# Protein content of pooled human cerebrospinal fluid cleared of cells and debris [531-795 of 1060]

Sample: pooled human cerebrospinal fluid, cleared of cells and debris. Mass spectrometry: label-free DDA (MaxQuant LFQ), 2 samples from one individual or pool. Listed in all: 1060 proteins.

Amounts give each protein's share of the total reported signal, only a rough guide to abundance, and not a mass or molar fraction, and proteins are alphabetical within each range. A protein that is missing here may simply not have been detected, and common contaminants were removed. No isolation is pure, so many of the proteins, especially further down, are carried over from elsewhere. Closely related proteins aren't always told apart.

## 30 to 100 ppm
* AP2B1, AP-2 complex subunit beta
* CDH8, Cadherin-8
* NRP2, Neuropilin-2
* NTNG1, Netrin-G1
* PCDH17, Protocadherin-17
* PPIA, Peptidyl-prolyl cis-trans isomerase A
* SMOC1, SPARC-related modular calcium-binding protein 1

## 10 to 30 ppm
* ABI3BP, Target of Nesh-SH3
* ACHE, Acetylcholinesterase
* ADA2, Adenosine deaminase 2
* ADAM11, Disintegrin and metalloproteinase domain-containing protein 11
* ADAM9, Disintegrin and metalloproteinase domain-containing protein 9
* ADGRB1, Adhesion G protein-coupled receptor B1
* AGA, N(4)-(beta-N-acetylglucosaminyl)-L-asparaginase
* AJAP1, Adherens junction-associated protein 1
* ANGPTL2, Angiopoietin-related protein 2
* APCS, Serum amyloid P-component
* APOC2, Apolipoprotein C-II
* APOL1, Apolipoprotein L1
* ARSA, Arylsulfatase A
* ASPH, Aspartyl/asparaginyl beta-hydroxylase
* ATP1A2, Sodium/potassium-transporting ATPase subunit alpha-2
* ATP1B1, Sodium/potassium-transporting ATPase subunit beta-1
* B3GAT3, Galactosylgalactosylxylosylprotein 3-beta-glucuronosyltransferase 3
* B3GNT2, N-acetyllactosaminide beta-1,3-N-acetylglucosaminyltransferase 2
* B4GALT1, Beta-1,4-galactosyltransferase 1
* BCAM, Basal cell adhesion molecule
* BGN, Biglycan
* BSG, Basigin
* C1QTNF3, Complement C1q tumor necrosis factor-related protein 3
* C1QTNF4, Complement C1q tumor necrosis factor-related protein 4
* CA10, Carbonic anhydrase-related protein 10
* CA11, Carbonic anhydrase-related protein 11
* CA4, Carbonic anhydrase 4
* CACNA2D3, Voltage-dependent calcium channel subunit alpha-2/delta-3
* CALY, Neuron-specific vesicular protein calcyon
* CAMK2B, Calcium/calmodulin-dependent protein kinase type II subunit beta
* CAMK2D, Calcium/calmodulin-dependent protein kinase type II subunit delta
* CANX, Calnexin
* CBLN1, Cerebellin-1
* CBLN4, Cerebellin-4
* CBR1, Carbonyl reductase [NADPH] 1
* CCK, Cholecystokinin
* CCL14, C-C motif chemokine 14
* CD5L, CD5 antigen-like
* CD99, CD99 antigen
* CDH11, Cadherin-11
* CDH5, Cadherin-5
* CDH7, Cadherin-7
* CEMIP, Cell migration-inducing and hyaluronan-binding protein
* CFL1, Cofilin-1
* CHAD, Chondroadherin
* CHI3L2, Chitinase-3-like protein 2
* CLEC11A, C-type lectin domain family 11 member A
* CLN5, Bis(monoacylglycero)phosphate synthase CLN5
* CNTN3, Contactin-3
* CNTN6, Contactin-6
* CNTNAP5, Contactin-associated protein-like 5
* COCH, Cochlin
* COL14A1, Collagen alpha-1(XIV) chain
* COL4A1, Collagen alpha-1(IV) chain
* COL4A2, Collagen alpha-2(IV) chain
* COL6A2, Collagen alpha-2(VI) chain
* COMP, Cartilage oligomeric matrix protein
* COTL1, Coactosin-like protein
* CPN1, Carboxypeptidase N catalytic chain
* CPXM2, Inactive carboxypeptidase-like protein X2
* CRELD1, Protein disulfide isomerase CRELD1
* CTSC, Dipeptidyl peptidase 1
* CTSS, Cathepsin S
* CXCL16, C-X-C motif chemokine 16
* CYTL1, Cytokine-like protein 1
* DDR1, Epithelial discoidin domain-containing receptor 1
* DNAJC3, DnaJ homolog subfamily C member 3
* DNASE2, Deoxyribonuclease-2-alpha
* EFCAB14, EF-hand calcium-binding domain-containing protein 14
* EFNA3, Ephrin-A3
* EFNA5, Ephrin-A5
* EFNB2, Ephrin-B2
* ENPP6, Glycerophosphocholine cholinephosphodiesterase ENPP6
* EPDR1, Mammalian ependymin-related protein 1
* EPHA7, Ephrin type-A receptor 7
* ERAP1, Endoplasmic reticulum aminopeptidase 1
* ESD, S-formylglutathione hydrolase
* F11, Coagulation factor XI
* F13A1, Coagulation factor XIII A chain
* F13B, Coagulation factor XIII B chain
* FAM20C, Extracellular serine/threonine protein kinase FAM20C
* FBLN7, Fibulin-7
* FCGR3A/FCGR3B, Low affinity immunoglobulin gamma Fc region receptor III-A
* FGFR3, Fibroblast growth factor receptor 3
* FOLR2, Folate receptor beta
* FRRS1L, DOMON domain-containing protein FRRS1L
* GAA, Lysosomal alpha-glucosidase
* GALNT1, Polypeptide N-acetylgalactosaminyltransferase 1
* GALNT10, Polypeptide N-acetylgalactosaminyltransferase 10
* GALNT13, Polypeptide N-acetylgalactosaminyltransferase 13
* GALNT18, Polypeptide N-acetylgalactosaminyltransferase 18
* GALNT6, Polypeptide N-acetylgalactosaminyltransferase 6
* GANAB, Neutral alpha-glucosidase AB
* GAP43, Neuromodulin
* GDF11, Growth/differentiation factor 11
* GMFB, Glia maturation factor beta
* GNS, N-acetylglucosamine-6-sulfatase
* GOLM2, Protein GOLM2
* GOT2, Aspartate aminotransferase, mitochondrial
* GPI, Glucose-6-phosphate isomerase
* GPNMB, Transmembrane glycoprotein NMB
* GRN, Progranulin
* H1-2/H1-4/H1-3, Histone H1.2
* H3-3A, Histone H3.3
* H4C1, Histone H4
* HEPACAM, Hepatic and glial cell adhesion molecule
* HGFAC, Hepatocyte growth factor activator serine protease
* HLA-A, HLA class I histocompatibility antigen, A alpha chain
* HPRT1, Hypoxanthine-guanine phosphoribosyltransferase
* HSPA13, Heat shock 70 kDa protein 13
* HTRA1, Serine protease HTRA1
* HYAL1, Hyaluronidase-1
* IGF2R, Cation-independent mannose-6-phosphate receptor
* IGHD, Immunoglobulin heavy constant delta
* IGLON5, IgLON family member 5
* IGLV7-43, Immunoglobulin lambda variable 7-43
* IGSF21, Immunoglobulin superfamily member 21
* JAM3, Junctional adhesion molecule C
* KIAA0319, Dyslexia-associated protein KIAA0319
* KIAA1549L, UPF0606 protein KIAA1549L
* KIF20B, Kinesin-like protein KIF20B
* KLK11, Kallikrein-11
* LAIR1, Leukocyte-associated immunoglobulin-like receptor 1
* LAMP1, Lysosome-associated membrane glycoprotein 1
* LFNG, Beta-1,3-N-acetylglucosaminyltransferase lunatic fringe
* LGMN, Legumain
* LMAN1, Protein ERGIC-53
* LRP11, Low-density lipoprotein receptor-related protein 11
* LRP1B, Low-density lipoprotein receptor-related protein 1B
* LRP8, Low-density lipoprotein receptor-related protein 8
* LSR, Lipolysis-stimulated lipoprotein receptor
* LTBP1, Latent-transforming growth factor beta-binding protein 1
* MACF1, Microtubule-actin cross-linking factor 1, isoforms 1/2/3/4/5
* MAN1B1, Endoplasmic reticulum mannosyl-oligosaccharide 1,2-alpha-mannosidase
* MAN1C1, Mannosyl-oligosaccharide 1,2-alpha-mannosidase IC
* MANEAL, Glycoprotein endo-alpha-1,2-mannosidase-like protein
* MANSC1, MANSC domain-containing protein 1
* MARCKS, Myristoylated alanine-rich C-kinase substrate
* MB, Myoglobin
* METRNL, Meteorin-like protein
* MGAT1, Alpha-1,3-mannosyl-glycoprotein 2-beta-N-acetylglucosaminyltransferase
* MGAT2, Alpha-1,6-mannosyl-glycoprotein 2-beta-N-acetylglucosaminyltransferase
* MIA3, Transport and Golgi organization protein 1 homolog
* MLEC, Malectin
* MSLN, Mesothelin
* MSN, Moesin
* MSTN, Growth/differentiation factor 8
* MXRA8, Matrix remodeling-associated protein 8
* MYOC, Myocilin
* NAGLU, Alpha-N-acetylglucosaminidase
* NAXE, NAD(P)H-hydrate epimerase
* NDRG4, Protein NDRG4
* NENF, Neudesin
* NEU1, Sialidase-1
* NIF3L1, NIF3-like protein 1
* NLGN1, Neuroligin-1
* NLGN2, Neuroligin-2
* NOTCH3, Neurogenic locus notch homolog protein 3
* NPEPPS, Puromycin-sensitive aminopeptidase
* NPPC, C-type natriuretic peptide
* NPTN, Neuroplastin
* NSG1, Neuronal vesicle trafficking-associated protein 1
* NTRK3, NT-3 growth factor receptor
* NUCB2, Nucleobindin-2
* NUTF2, Nuclear transport factor 2
* NXPH1, Neurexophilin-1
* OLFM1, Noelin
* P4HB, Protein disulfide-isomerase
* PARK7, Parkinson disease protein 7
* PCDH10, Protocadherin-10
* PCDH7, Protocadherin-7
* PCDH9, Protocadherin-9
* PCDHGC3, Protocadherin gamma-C3
* PCSK1, Neuroendocrine convertase 1
* PCSK2, Neuroendocrine convertase 2
* PCSK9, Proprotein convertase subtilisin/kexin type 9
* PDGFRB, Platelet-derived growth factor receptor beta
* PDIA3, Protein disulfide-isomerase A3
* PDYN, Proenkephalin-B
* PFN1, Profilin-1
* PGRMC1, Membrane-associated progesterone receptor component 1
* PLD4, 5'-3' exonuclease PLD4
* PLOD3, Multifunctional procollagen lysine hydroxylase and glycosyltransferase LH3
* PLXNB1, Plexin-B1
* PNOC, Prepronociceptin
* PRDX1, Peroxiredoxin-1
* PTN, Pleiotrophin
* PTPRJ, Receptor-type tyrosine-protein phosphatase eta
* PTPRK, Receptor-type tyrosine-protein phosphatase kappa
* PVR, Poliovirus receptor
* S100A6, Protein S100-A6
* S100B, Protein S100-B
* SAA1, Serum amyloid A-1 protein
* SCN3B, Sodium channel regulatory subunit beta-3
* SCUBE2, Signal peptide, CUB and EGF-like domain-containing protein 2
* SELENOM, Selenoprotein M
* SEMA3F, Semaphorin-3F
* SEMA6A, Semaphorin-6A
* SERPINA10, Protein Z-dependent protease inhibitor
* SERPINE2, Glia-derived nexin
* SFRP4, Secreted frizzled-related protein 4
* SHISA6, Protein shisa-6
* SIGLEC14/SIGLEC5, Sialic acid-binding Ig-like lectin 14
* SKP1, S-phase kinase-associated protein 1
* SLC38A10, Solute carrier family 38 member 10
* SLIT1, Slit homolog 1 protein
* SLITRK4, SLIT and NTRK-like protein 4
* SLITRK5, SLIT and NTRK-like protein 5
* SMPDL3B, Acid sphingomyelinase-like phosphodiesterase 3b
* SORT1, Sortilin
* SPINT2, Kunitz-type protease inhibitor 2
* SPRING1, SREBP regulating gene protein
* SSC5D, Soluble scavenger receptor cysteine-rich domain-containing protein SSC5D
* ST8SIA3, Alpha-N-acetylneuraminate alpha-2,8-sialyltransferase ST8SIA3
* STC2, Stanniocalcin-2
* TICAM2/TMED7, TIR domain-containing adapter molecule 2
* TMEM132C, Transmembrane protein 132C
* TWSG1, Twisted gastrulation protein homolog 1
* TXN, Thioredoxin
* UCHL1, Ubiquitin carboxyl-terminal hydrolase isozyme L1
* UNC5C, Netrin receptor UNC5C
* VIM, Vimentin
* VWF, von Willebrand factor
* WBP2, WW domain-binding protein 2
* XXYLT1, Xyloside xylosyltransferase 1
* XYLT1, Xylosyltransferase 1
* YWHAB, 14-3-3 protein beta/alpha
* YWHAE, 14-3-3 protein epsilon
* YWHAG, 14-3-3 protein gamma
* ZP2, Zona pellucida sperm-binding protein 2

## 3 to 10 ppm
* ABHD14A, Protein ABHD14A
* ACYP2, Acylphosphatase-2
* ANGPTL7, Angiopoietin-related protein 7
* CBLN2, Cerebellin-2
* CD200, OX-2 membrane glycoprotein
* CDH10, Cadherin-10
* CHID1, Chitinase domain-containing protein 1
* CST6, Cystatin-M
* CSTB, Cystatin-B
* EFNA1, Ephrin-A1
* EGFR, Epidermal growth factor receptor
* ENPP4, Bis(5'-adenosyl)-triphosphatase ENPP4
* FABP5, Fatty acid-binding protein 5
* GASK1B, Golgi-associated kinase 1B
* HLA-B, HLA class I histocompatibility antigen, B alpha chain
* LAMA4, Laminin subunit alpha-4
* LAMA5, Laminin subunit alpha-5
* MAN2B2, Epididymis-specific alpha-mannosidase
* MFRP, Membrane frizzled-related protein
* MMP17, Matrix metalloproteinase-17
* MPZ, Myelin protein P0
* NGFR, Tumor necrosis factor receptor superfamily member 16
* PCDH8, Protocadherin-8
* PPIC, Peptidyl-prolyl cis-trans isomerase C
* RCN1, Reticulocalbin-1
* RNASE2, Non-secretory ribonuclease
* SOD2, Superoxide dismutase [Mn], mitochondrial
* TREM2, Triggering receptor expressed on myeloid cells 2